N-Propionylalanine

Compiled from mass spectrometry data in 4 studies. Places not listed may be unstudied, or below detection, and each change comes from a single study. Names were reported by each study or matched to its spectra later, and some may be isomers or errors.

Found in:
feces (Homo sapiens)  2 studies
IMR-90 cells (Homo sapiens)  1 study
feces (microbial community with Homo sapiens)  1 study